**Fcgr1, High affinity immunoglobulin gamma Fc receptor I in Mus musculus**

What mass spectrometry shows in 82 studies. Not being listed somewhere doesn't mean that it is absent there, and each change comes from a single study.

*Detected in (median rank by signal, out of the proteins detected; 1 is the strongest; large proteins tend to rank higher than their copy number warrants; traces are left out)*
spinal cord macrophages	rank 430 of 8400 (1 study)
cultured microglia	rank 740 of 7000 (1 study)
preosteoclasts	rank 800 of 5600 (1 study)
cecal submucosal edema	rank 510 of 2100 (1 study)
bone marrow-derived macrophages	rank 850 of 5100 (11 studies, middle half 660 to 1500)
dorsal root ganglion macrophages	rank 520 of 1900 (1 study)
microglia	rank 1100 of 6000 (9 studies, middle half 730 to 1900)
splenic red pulp macrophages	rank 1200 of 6400 (1 study)
J774A.1 cells	rank 1400 of 5900 (1 study)
blood myeloid cells	rank 1400 of 6000 (1 study)
immortalized macrophages	rank 1400 of 4900 (1 study)
liver-recruited macrophages	rank 1600 of 4600 (1 study)
peritoneal macrophages	rank 2300 of 6800 (1 study)
Hoxb8-derived macrophages	rank 2100 of 5100 (2 studies, 1600 to 2700)
bone marrow-derived dendritic cells	rank 1600 of 2900 (2 studies, 1500 to 1700)
kidney abscess (Mus musculus with Staphylococcus aureus)	rank 1400 of 2100 (1 study)
bone marrow-derived dendritic cells (Mus musculus with Murine coronavirus)	rank 1600 of 2600 (1 study)
BV-2 cells	rank 2500 of 6100 (4 studies, 1700 to 4200)
immortalized bone marrow-derived macrophages	rank 2400 of 5400 (2 studies, 2100 to 2700)
cortex	rank 2700 of 6700 (1 study)
RAW264.7 cells	rank 2200 of 4000 (4 studies, 720 to 2800)
BMA3.1A7 cells	rank 2600 of 5500 (1 study)
cortical GFP-negative cells	rank 2100 of 3200 (1 study)
gonadal white adipocytes	rank 3200 of 7600 (1 study)
subcutaneous white adipose tissue	rank 3100 of 6900 (2 studies, 2300 to 3900)
inhibitory forebrain neurons	rank 2300 of 3800 (1 study)
alveolar macrophages	rank 2400 of 4000 (1 study)
spleen	rank 3800 of 8200 (4 studies, 3000 to 4200)
liver	rank 4600 of 8600 (3 studies, 3000 to 6000)
visceral adipose tissue	rank 4700 of 8700 (1 study)
adipose tissue	rank 4100 of 6500 (1 study)
colon	rank 4800 of 8800 (3 studies, 950 to 5600)
jejunum	rank 4500 of 7600 (2 studies, 2700 to 6400)
IMG microglial cells	rank 4700 of 7800 (2 studies, 4400 to 5100)
subcutaneous adipose tissue	rank 5400 of 8700 (1 study)
brown adipose tissue	rank 5400 of 7900 (1 study)

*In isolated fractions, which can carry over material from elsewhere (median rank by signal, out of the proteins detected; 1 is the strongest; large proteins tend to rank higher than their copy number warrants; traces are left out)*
M1 myeloid leukemia cells, cell surface	rank 39 of 800 (1 study)
bone marrow-derived macrophages, phagosomes	rank 470 of 2100 (1 study)
MH-S cells, extracellular vesicles	rank 710 of 4300 (1 study)
RAW264.7 cells, phagosomes	rank 760 of 2800 (1 study)

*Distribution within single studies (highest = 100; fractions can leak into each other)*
cultured microglia 100, microglia 17, BV-2 cells 15

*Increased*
blood plasma of haptoglobin-knockout mice; 12 days after Trypanosoma brucei brucei infection vs before infection, in haptoglobin-knockout mice: quantified only in Hp-/-, infected (n=3)
cytoplasmic fraction of bone marrow cells from INR leukemic mice co-cultured with bone marrow endothelial cells; Compound 27 Elovl1 inhibitor (5 days) vs vehicle: 2.9× (n=3)
membrane fraction of bone marrow cells from INR leukemic mice co-cultured with bone marrow endothelial cells; Compound 27 Elovl1 inhibitor (7 days) vs vehicle: 3.8× (n=3)
bone marrow-derived macrophages differentiated in vitro with M-CSF from C57BL/6J mice; LPS (10 ng/ml, 24 h) vs untreated: 1.6× (n=4)
corpus callosum of mice; lysolecithin lesion at 14 dpi vs no injection: quantified only in 14 dpi (n=5)
heart tissue of mice; heterozygous Chchd10 mutant knock-in vs wild type: 1.7× (n=4)
immortalized mouse macrophages (wild type); LPS (24 h) vs untreated: 1.5× (n=3)
kidney of mice with hepatocyte-specific Uox deletion and control mice; liver-specific Uox knockout vs control: quantified only in Uox cko (n=6)
liver of mice; CDAHFD vs regular chow: 1.6× (n=6)
liver of male C57BL/6 mice; CCl4 vs olive oil control: 1.5× (n=3)
livers of adult female mice after 24 h fasting; hepatocyte Tsc1 knockout with RagA GTP vs wild type: 1.4× (n=4)
lung tissue of mice; bleomycin-induced fibrosis at day 28 vs healthy day 0: 4.1× (n=4)
lung tissue of mice; bleomycin vs saline, in Vcan heterozygous mice: quantified only in Vcan+/- bleomycin (n=3)
macrophages differentiated in culture from mouse Hoxb8 progenitors with M-CSF; LPS (100 ng/ml, 24 h) vs untrained: 4.1× (n=4)
macrophages differentiated in culture from mouse Hoxb8 progenitors with M-CSF; poly(I:C) (10 µg/ml, 24 h) vs untrained: 4.2× (n=4)
pancreas of mice; cerulein-induced acute pancreatitis vs sham: 2.1× (n=6)
mouse RAW264.7 macrophage cell line; IFN-γ and LPS (24 h) vs untreated: 4.4× (n=3, technical repeats)
phagosomes isolated from RAW264.7 mouse macrophages; IFN-γ activation vs resting: 18× (n=3)
RAW264.7-Dox-Cas9 mouse macrophage cells with Cas9 induced by doxycycline; LPS vs untreated, in ROSA control knockout cells: 2× (n=3)
right ventricle of mice; Pkp2 conditional knockout vs control: 2.1× (n=5)
sciatic nerve of 4-week-old male mice; spared nerve injury vs sham surgery, 14 days after: 1.7× (n=6)
back skin of adult mice; imiquimod with vehicle gel vs vehicle gel only: 1.8× (n=6)
spleen of C57BL/6J mice; 4 weeks vs 1 week of age: 3.2× (n=10)

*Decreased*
Hoxb8-immortalized myeloid progenitors from C57BL/6 mice differentiated into macrophages in culture; CCDC134 knockout vs control sgRen: 2.8× (n=4)
immortalized bone-marrow-derived macrophages from mice; transfected Kdo2-lipid A (1 ng/mL, 24 h) vs untreated: 2.6× (n=3)
preosteoclasts derived from mouse bone marrow cells cultured with M-CSF; RANKL vs no RANKL, both with M-CSF and arginine: 1.8× (n=4)
RAW264.7-Dox-Cas9 mouse macrophage cells with Cas9 induced by doxycycline; Psmb7 knockout vs ROSA control knockout, both stimulated with LPS: 1.6× (n=3)

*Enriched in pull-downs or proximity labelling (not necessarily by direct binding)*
immunoprecipitates from liver nuclear extracts of mice; anti-PER2 immunoprecipitation vs IgG control, wild-type extract: quantified only in PER2 IP wild-type (n=2)
immunoprecipitates from liver nuclear extracts of mice; anti-PER2 immunoprecipitation from wild-type vs Per1/2 knockout extract: 3.3× (n=2)

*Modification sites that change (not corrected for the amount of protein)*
S347 phosphorylation (P26151): hippocampus of adult male C57BL/6N mice; pilocarpine-induced status epilepticus vs mock treatment, both 24 h after, diazepam given to both: 1.7× higher (n=4)